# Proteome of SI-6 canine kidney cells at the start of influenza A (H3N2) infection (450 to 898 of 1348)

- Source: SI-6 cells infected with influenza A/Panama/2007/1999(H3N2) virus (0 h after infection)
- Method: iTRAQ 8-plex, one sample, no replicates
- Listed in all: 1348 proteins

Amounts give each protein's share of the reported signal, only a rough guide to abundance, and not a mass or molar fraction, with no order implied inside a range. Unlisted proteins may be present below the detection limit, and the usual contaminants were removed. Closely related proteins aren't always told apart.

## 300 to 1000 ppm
Symbol	Description
A0A5F4BSL9	Uncharacterized protein
A0A5F4BSW0	Voltage-dependent anion-selective channel protein 3
A0A5F4BT65	RRM domain-containing protein
A0A5F4BZF6	J domain-containing protein
A0A5F4CZK2	Rad60-SLD domain-containing protein
A0A5F4DA72	Uncharacterized protein
ABCE1	ATP binding cassette subfamily E member 1
ABHD14B	Abhydrolase domain containing 14B
ACAT1	Acetyl-CoA acetyltransferase 1
ACTR1A	Alpha-centractin
ADIRF	Adipogenesis regulatory factor
AHCY	Adenosylhomocysteinase
AIMP1	Aminoacyl tRNA synthetase complex interacting multifunctional protein 1
AIMP2	Aminoacyl tRNA synthase complex-interacting multifunctional protein 2
AK4	Adenylate kinase 4, mitochondrial
ALDH5A1	Succinate-semialdehyde dehydrogenase
ALDH6A1	Aldehyde dehydrogenase 6 family member A1
ALDH7A1	Aldehyde dehydrogenase 7 family member A1
ALDOC	Fructose-bisphosphate aldolase
ALYREF	Aly/REF export factor
ANP32A	Acidic leucine-rich nuclear phosphoprotein 32 family member A
ANXA3	Annexin
ANXA7	Annexin
APEX1	DNA-(apurinic or apyrimidinic site) endonuclease
API5	Apoptosis inhibitor 5
ARCN1	Coatomer subunit delta
ARF4	ADP ribosylation factor 4
ARHGAP1	Cdc42 GTPase-activating protein
ARL3	ADP ribosylation factor like GTPase 3
ARPC2	Arp2/3 complex 34 kDa subunit
ARPC3	Actin-related protein 2/3 complex subunit 3
ASAH1	Ceramidase
ATP2A2	Sarcoplasmic/endoplasmic reticulum calcium ATPase 2
ATP5F1D	ATP synthase F1 subunit delta
ATP6V1A	H(+)-transporting two-sector ATPase
ATP6V1B2	Vacuolar proton pump subunit B
BCAT2	Branched-chain-amino-acid aminotransferase
BCLAF1	BCL2 associated transcription factor 1
BOLA2B	Uncharacterized protein
BPNT1	3'(2'), 5'-bisphosphate nucleotidase 1
CAMK2D	Calcium/calmodulin dependent protein kinase II delta
CANT1	Galectin-3-binding protein
CAPN1	Calcium-activated neutral proteinase 1
CCAR2	Cell cycle and apoptosis regulator 2
CD44	CD44 antigen
CGN	Cingulin
CHMP4B	Charged multivesicular body protein 4B
CLTB	Clathrin light chain
CMPK1	UMP-CMP kinase
CNIH1	Glia maturation factor
COPG1	Coatomer subunit gamma
CORO1B	Coronin
CORO1C	Coronin
COX5B	Cytochrome c oxidase polypeptide Vb
CRYM	Ketimine reductase mu-crystallin
CSNK2B	Casein kinase II subunit beta
CSTB	Cystatin B
CTH	Cystathionine gamma-lyase
CTNNA1	Catenin alpha 1
CTNNB1	Catenin beta-1
CTNND1	Catenin delta 1
CYB5A	Cytochrome b5 type A (microsomal)
CYCS	Cytochrome c
CYP51A1	Cytochrome P450 family 51 subfamily A member 1
DCTN1	Dynactin subunit 1
DDX21	RNA helicase
DDX23	RNA helicase
DECR1	2,4-dienoyl-CoA reductase 1
DHX15	RNA helicase
DIAPH1	Diaphanous related formin 1
DKC1	Dyskerin pseudouridine synthase 1
DLAT	Acetyltransferase component of pyruvate dehydrogenase complex
Drg1	Developmentally regulated GTP binding protein 1
DYNC1I2	Dynein cytoplasmic 1 intermediate chain 2
DYNC1LI1	Dynein cytoplasmic 1 light intermediate chain 1
E2RHH8	ATP synthase subunit d, mitochondrial
EFHD2	EF-hand domain family member D2
EIF3D	Eukaryotic translation initiation factor 3 subunit D
EIF4E	Eukaryotic translation initiation factor 4E
EIF5B	Eukaryotic translation initiation factor 5B
EML2	EMAP like 2
ERO1A	Endoplasmic reticulum oxidoreductase 1 alpha
ERP44	Endoplasmic reticulum protein 44
ESYT1	Extended synaptotagmin 1
FARSB	Phenylalanyl-tRNA synthetase beta subunit
FBL	Fibrillarin
FH	Fumarate hydratase, mitochondrial
FKBP11	Peptidylprolyl isomerase
FKBP3	Peptidylprolyl isomerase
FKBP5	Peptidylprolyl isomerase
FMC1-LUC7L2	LUC7-like 2 (S. cerevisiae)
GANAB	Glucosidase II alpha subunit
GLS	Glutaminase
GNAS	Guanine nucleotide-binding protein G(s) subunit alpha
GSTA4	Glutathione S-transferase
h2afv	Histone H2A
HADH	Hydroxyacyl-CoA dehydrogenase
HCFC1	Host cell factor C1
HNRNPC	RRM domain-containing protein
HNRNPDL	Heteroous nuclear ribonucleoprotein D like
Hnrnph3	Heteroous nuclear ribonucleoprotein H3
Hnrnpr	Heteroous nuclear ribonucleoprotein R
HSD17B12	Hydroxysteroid 17-beta dehydrogenase 12
HSD17B4	Hydroxysteroid 17-beta dehydrogenase 4
HSPG2	Heparan sulfate proteoglycan 2
IARS1	Isoleucyl-tRNA synthetase
IDH1	IDP
IDH3A	Isocitrate dehydrogenase
IGF2BP3	Insulin like growth factor 2 mRNA binding protein 3
IMPDH2	Inosine-5'-monophosphate dehydrogenase
ITPR3	Inositol 1,4,5-trisphosphate receptor
IVD	Butyryl-CoA dehydrogenase
J9PAU6	Uncharacterized protein
KPNA2	Importin subunit alpha
LARS1	Leucyl-tRNA synthetase
LMNB2	Lamin B2
LOC100397479	40S ribosomal protein S24
LOC100688446	Uncharacterized protein
LOC100855425	ATP synthase subunit
LOC101341253	Ubiquitin carboxyl-terminal hydrolase
LOC101341456	Tubulin beta chain
LOC101341613	Splicing factor 3b subunit 3
LOC101341748	Serine and arginine rich splicing factor 3
LOC101341949	60S ribosomal protein L8
LOC101346188	40S ribosomal protein S21
LOC101346487	SH3 domain-binding glutamic acid-rich-like protein
LOC101348436	40S ribosomal protein S28
LOC101352710	Ras-related protein Rab-10
LOC101353060	Vacuolar protein sorting-associated protein 29
LOC102152612	Prefoldin subunit 1
LOC106558923	60S ribosomal protein L21
LOC111139876	Ubiquitin conjugating enzyme E2 M
LOC111148911	60S ribosomal protein L9
LOC111149674	Serine/threonine-protein phosphatase
LOC111150093	Pre-mRNA-processing factor 19
LOC111158258	Sorting nexin 3
LOC111158415	Serine and arginine rich splicing factor 7
LOC111160059	Tyrosine 3-monooxygenase/tryptophan 5-monooxygenase activation protein eta
LOC112647056	NADH dehydrogenase [ubiquinone] flavoprotein 1, mitochondrial
LOC119868838	Septin
LOC478670	LIM domain containing preferred translocation partner in lipoma
LOC610717	26S proteasome non-ATPase regulatory subunit 5
LRRC47	Leucine rich repeat containing 47
MACC1	MET transcriptional regulator MACC1
MACF1	Microtubule actin crosslinking factor 1
MARS1	Methionine--tRNA ligase
MATR3	Matrin 3
MCM2	DNA replication licensing factor MCM2
MCM3	DNA replication licensing factor MCM3
MCM4	DNA replication licensing factor MCM4
MCM5	DNA replication licensing factor MCM5
MPST	Mercaptopyruvate sulfurtransferase
MTA2	Metastasis associated 1 family member 2
MYH14	Myosin heavy chain 14
MYO1C	Myosin IC
MYO6	Unconventional myosin-6
NAA15	N-alpha-acetyltransferase 15, NatA auxiliary subunit
NAP1L4	Nucleosome assembly protein 1 like 4
NSFL1C	NSFL1 cofactor p47
NSUN2	NOL1/NOP2/Sun domain family member 2
NUDC	Nuclear distribution protein C homolog
NUMA1	Nuclear mitotic apparatus protein 1
OXCT1	Succinyl-CoA:3-ketoacid-coenzyme A transferase
PACSIN2	Protein kinase C and casein kinase substrate in neurons 2
PAPSS1	3'-phosphoadenosine-5'-phosphosulfate synthase
PCK2	Phosphoenolpyruvate carboxykinase (GTP)
PCMT1	Protein-L-isoaspartate O-methyltransferase
PDCD6	Programmed cell death 6
PDHA1	Pyruvate dehydrogenase E1 component subunit alpha
PFKL	ATP-dependent 6-phosphofructokinase
PGLS	6-phosphogluconolactonase
PLS3	Plastin 3
PNPT1	Polynucleotide phosphorylase 1
PPA2	Inorganic diphosphatase
PPM1G	Protein phosphatase, Mg2+/Mn2+ dependent 1G
PPP2R1B	Protein phosphatase 2 scaffold subunit Abeta
PRDX5	Thioredoxin-dependent peroxiredoxin
PSMA2	Proteasome subunit alpha type
PSMB5	Proteasome subunit beta
PSMB6	Proteasome subunit beta
PSMB7	Proteasome subunit beta type-7
PSME1	Proteasome activator subunit 1
PUF60	60 kDa poly(U)-binding-splicing factor
PYGB	Alpha-1,4 glucan phosphorylase
Q1HG71	Dual specificity mitogen activated protein kinase kinase 1
QTRT1	Dynamin GTPase
RHOA	Transforming protein RhoA
RIDA	2-iminobutanoate/2-iminopropanoate deaminase
RNH1	Ribonuclease inhibitor
RO60	Ro60, Y RNA binding protein
RPL13A	Large ribosomal subunit protein uL13
RPL28	60S ribosomal protein L28
RPL29	60S ribosomal protein L29
RPL36AL	Ribosomal protein L36a like
RPS14	Ribosomal protein S14
RSL1D1	Ribosomal L1 domain containing 1
S100A11	Protein S100
S100A5	Metastasin
SAE1	SUMO1 activating enzyme subunit 1
SAFB	Scaffold attachment factor B
SARNP	SAP domain containing ribonucleoprotein
SBDS	Ribosome maturation protein SBDS
SCPEP1	Carboxypeptidase
SDHA	Succinate dehydrogenase [ubiquinone] flavoprotein subunit, mitochondrial
SDHB	Succinate dehydrogenase [ubiquinone] iron-sulfur subunit, mitochondrial
SEPT7	Septin
SEPTIN9	Septin 9
SERPINB1	Serpin family B member 1
SF3B1	Splicing factor 3b subunit 1
SF3B2	Splicing factor 3b subunit 2
SFXN1	Sidoreflexin
SKP1	S-phase kinase-associated protein 1
SLC25A24	Uncharacterized protein
SLC25A3	Phosphate carrier protein, mitochondrial
SLIRP	SRA stem-loop interacting RNA binding protein
SMC2	Structural maintenance of chromosomes protein
SNRPN	Small nuclear ribonucleoprotein-associated protein
SNU13	Ribonucloprotein
SNX5	Sorting nexin 5
SOD1	Superoxide dismutase [Cu-Zn]
SOD2	Superoxide dismutase
SRI	Sorcin
SRP54	Signal recognition particle 54 kDa protein
SRRT	Arsenite-resistance protein 2
SRSF4	Serine and arginine rich splicing factor 4
SSB	Small RNA binding exonuclease protection factor La
SSR1	Signal sequence receptor subunit alpha
SUCLG1	Succinate--CoA ligase
TIAL1	TIA1 cytotoxic granule associated RNA binding protein like 1
TMX1	Thioredoxin related transmembrane protein 1
TOP1	DNA topoisomerase I
TPD52	Tumor protein D52
TRAP1	TNF receptor associated protein 1
TUBA4A	Tubulin alpha chain
TXNDC12	Thioredoxin domain-containing protein 12
UBR4	Multifunctional fusion protein
UGDH	UDP-glucose 6-dehydrogenase
UGP2	UTP--glucose-1-phosphate uridylyltransferase
USP5	Ubiquitin carboxyl-terminal hydrolase
VAMP8	Vesicle associated membrane protein 8
VAPA	VAMP associated protein A
VAPB	VAMP associated protein B and C
VASP	Vasodilator-stimulated phosphoprotein
VBP1	Prefoldin subunit 3
VRK1	VRK serine/threonine kinase 1
YBX3	Y-box binding protein 3
ZYX	Zyxin

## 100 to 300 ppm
Gene	Protein name
A0A5F4BUH3	Uncharacterized protein
ABCF1	ATP binding cassette subfamily F member 1
ACIN1	Apoptotic chromatin condensation inducer 1
ACSF2	Acyl-CoA synthetase family member 2
ACSL1	Acyl-CoA synthetase long chain family member 1
AIFM1	Apoptosis inducing factor mitochondria associated 1
ALDH1L1	Aldehyde dehydrogenase 1 family member L1
Ap2b1	AP complex subunit beta
APMAP	Adipocyte plasma membrane-associated protein
ARPC4	Actin-related protein 2/3 complex subunit 4
ATAD3A	ATPase family AAA domain containing 3A
ATP1B1	Sodium/potassium-transporting ATPase subunit beta-1
ATP1B3	Sodium/potassium-transporting ATPase subunit beta
ATP6V1E1	Uncharacterized protein
BCAP31	B cell receptor associated protein 31
CACYBP	Calcyclin-binding protein
CAP1	Adenylyl cyclase-associated protein
CAPNS1	Calcium-activated neutral proteinase small subunit
CAPRIN1	Cell cycle associated protein 1
CARS1	Cysteinyl-tRNA synthetase
CAST	Calpain inhibitor
Cbx3	Uncharacterized protein
CCAR1	Cell division cycle and apoptosis regulator 1
CDC37	Hsp90 chaperone protein kinase-targeting subunit
CDH1	Cadherin-1
CDKL3	Serine/threonine-protein phosphatase
CHMP1A	Charged multivesicular body protein 1a
CPSF5	Cleavage and polyadenylation specificity factor subunit 5
CYP1B1	Cytochrome P450 family 1 subfamily B member 1
CYP4A11	Cytochrome P450, family 4, subfamily A, polypeptide 11
DARS1	Aspartate--tRNA ligase, cytoplasmic
DDOST	Dolichyl-diphosphooligosaccharide--protein glycosyltransferase 48 kDa subunit
DDX46	RNA helicase
DEK	DEK proto-onco
DIABLO	Diablo homolog, mitochondrial
DLD	Dihydrolipoyl dehydrogenase
DLST	Dihydrolipoyllysine-residue succinyltransferase component of 2-oxoglutarate dehydrogenase complex, mitochondrial
DNAJB11	DnaJ homolog subfamily B member 11
DNM1L	Dynamin-1-like protein
DNPEP	Aspartyl aminopeptidase
DSG3	Desmoglein 2
EHD2	EH domain containing 2
EHD4	EH domain containing 4
EIF2S2	Eukaryotic translation initiation factor 2 subunit beta
EIF4H	Eukaryotic translation initiation factor 4H
EPCAM	Epithelial cell adhesion molecule
EPS8L2	EPS8 like 2
ERP29	Endoplasmic reticulum resident protein 29
FAM3C	Protein FAM3C
FLII	FLII actin remodeling protein
FMR1	Synaptic functional regulator FMR1
FSCN1	Fascin actin-bundling protein 1
FTH1	Ferritin
FUBP3	Far upstream element binding protein 3
FUCA1	Alpha-L-fucosidase
GATD3A	Uncharacterized protein
GCN1	GCN1 activator of EIF2AK4
GFPT1	Glutamine--fructose-6-phosphate transaminase (isomerizing)
Gnb2	G protein subunit beta 2
GNS	N-acetylglucosamine-6-sulfatase
GPD2	Glycerol-3-phosphate dehydrogenase
GPIIIa	Integrin beta
GSPT1	G1 to S phase transition 1
GSPT2	G1 to S phase transition 2
GSR	Glutathione-disulfide reductase
H1-0	H1.0 linker histone
HDGF	Heparin binding growth factor
HDLBP	High density lipoprotein binding protein
HK2	Hexokinase
HP1BP3	Heterochromatin protein 1-binding protein 3
IARS2	Isoleucyl-tRNA synthetase
IDE	Insulin-degrading protein enzyme 15b
IK	IK cytokine
IPO5	Importin 5
IPO7	Importin 7
J9P581	Eukaryotic peptide chain release factor subunit 1
J9P7Y8	Uncharacterized protein
KCNH7	RNA helicase
KHDRBS1	KH RNA binding domain containing, signal transduction associated 1
LAMP1	Lysosomal associated membrane protein 1
LETM1	Leucine zipper-EF-hand-containing transmembrane protein 1
LLGL2	LLGL scribble cell polarity complex component 2
LOC100015376	40S ribosomal protein S23
LOC100751694	14-3-3 protein theta
LOC101162540	Ras-related protein Rab-14
LOC101346403	Nascent polypeptide associated complex subunit alpha 2
LOC101347799	Proteasome subunit alpha type
LOC101352801	RAP1A, member of RAS onco family
LOC101356704	26S proteasome AAA-ATPase subunit RPT3
LOC111139619	U2 snRNP auxiliary factor large subunit
LOC111141906	RNA binding motif protein 39
LOC111142047	Nucleosome assembly protein 1 like 1
LOC111142878	Polyadenylate-binding protein
LOC111143442	Matrin-type domain-containing protein
LOC111145345	Secretion associated Ras related GTPase 1A
LOC111155444	Transcription elongation factor A1
LOC111158984	40S ribosomal protein SA
LOC111160031	Splicing factor 3a subunit 1
LOC111161882	LSM7 homolog, U6 small nuclear RNA and mRNA degradation associated
LOC112643623	Cytochrome c oxidase subunit
LOC112647326	60S ribosomal protein L30
LOC610648	RNA binding motif protein 14
LRPAP1	LDL receptor related protein associated protein 1
LRRFIP1	LRR binding FLII interacting protein 1
LSM8	U6 snRNA-associated Sm-like protein LSm8
LYAR	Ly1 antibody reactive
MACROH2A1	Histone H2A
MANF	Mesencephalic astrocyte derived neurotrophic factor
MASTL	Serine/threonine-protein kinase greatwall
MTHFD1L	Formyltetrahydrofolate synthetase
MUC1	Mucin 1, cell surface associated
NARS1	Asparagine--tRNA ligase
NEK9	NIMA related kinase 9
NIPSNAP2	Nipsnap homolog 2
NNT	Proton-translocating NAD(P)(+) transhydrogenase
NOP2	NOP2 nucleolar protein
NT5C3B	5'-nucleotidase
NUCB1	Nucleobindin-1
NUCB2	Nucleobindin 2
NUDT5	Nudix hydrolase 5
NUDT9	Nudix hydrolase 9
NUP93	Nuclear pore complex protein Nup93
OXSR1	Non-specific serine/threonine protein kinase
PARP1	
PARP3	
PDAP1	PDGFA associated protein 1
PDHB	Pyruvate dehydrogenase E1 component subunit beta
PDIA5	Protein disulfide isomerase family A member 5
PDLIM5	PDZ and LIM domain 5
PFDN2	Prefoldin subunit 2
PGRMC1	Progesterone receptor membrane component 1
PKP2	Plakophilin 2
PLXNB2	Plexin B2
PML	PML nuclear body scaffold
PODXL	Podocalyxin
POLR2B	DNA-directed RNA polymerase subunit beta
PPA1	Inorganic diphosphatase
PPFIBP1	PPFIA binding protein 1
PRDX4	Peroxiredoxin 4
PRKAR1A	Protein kinase cAMP-dependent type I regulatory subunit alpha
PRKAR2A	Protein kinase cAMP-dependent type II regulatory subunit alpha
PRMT1	Protein arginine methyltransferase 1
PRPSAP1	Phosphoribosyl pyrophosphate synthetase associated protein 1
PSMA6	Proteasome subunit alpha type
PSMB4	Proteasome subunit beta
PSMD3	Proteasome 26S subunit, non-ATPase 3
PSMD4	26S proteasome non-ATPase regulatory subunit 4
PSMD7	Proteasome 26S subunit, non-ATPase 7
PSMD8	26S proteasome non-ATPase regulatory subunit 8
PURA	Purine rich element binding protein A
QDPR	Quinoid dihydropteridine reductase
RALY	RALY heteroous nuclear ribonucleoprotein
RANBP1	RAN binding protein 1
RANBP2	RAN binding protein 2
ROCK2	Rho-associated protein kinase 2
RPL15	Large ribosomal subunit protein eL15
RPL18	Ribosomal protein L18
RPL35	60S ribosomal protein L35
RPLP2	60S acidic ribosomal protein P2
RPS26	40S ribosomal protein S26
RPS27	40S ribosomal protein S27
RRM1	Ribonucleoside-diphosphate reductase
RSU1	Ras suppressor protein 1
S100A13	S100 calcium binding protein A13
SAMM50	SAMM50 sorting and assembly machinery component
SEC22B	SEC22 vesicle-trafficking protein homolog B
SEC62	Translocation protein SEC62
SEPTIN8	Septin-8
SERPINB6	Serpin family B member 6
SLC25A1	Solute carrier family 25 member 1
SLC25A13	Solute carrier family 25 member 13
SLC3A2	Solute carrier family 3 member 2
SMC3	Structural maintenance of chromosomes protein
SRPRA	Signal recognition particle receptor subunit alpha
SSRP1	FACT complex subunit SSRP1
STOM	Erythrocyte band 7 integral membrane protein stomatin
SYPL1	Synaptophysin like 1
TARS1	Threonyl-tRNA synthetase
TBCB	Tubulin folding cofactor B
THRAP3	Thyroid hormone receptor associated protein 3
TJP1	Tight junction protein ZO-1
TJP2	Tight junction protein ZO-2
TKFC	ATP-dependent dihydroxyacetone kinase
TMOD2	Tropomodulin 2
TNPO1	Transportin 1
TNRC6B	Trinucleotide repeat containing adaptor 6B
TPP2	Tripeptidyl-peptidase 2
TPR	Nucleoprotein TPR
TRA2B	Transformer 2 beta homolog
U2SURP	U2 snRNP associated SURP domain containing
UBAP2L	Ubiquitin associated protein 2 like
UCHL3	Ubiquitinyl hydrolase 1
UQCRQ	Complex III subunit 8
USO1	General vesicular transport factor p115
UTRN	Utrophin
VARS1	Valine--tRNA ligase
VAT1	Vesicle amine transport 1
VPS35	Vacuolar protein sorting-associated protein 35
VPS4B	Vesicle-fusing ATPase
XPNPEP1	X-prolyl aminopeptidase 1
YWHAG	Tyrosine 3-monooxygenase/tryptophan 5-monooxygenase activation protein gamma
ZMPSTE24	CAAX prenyl protease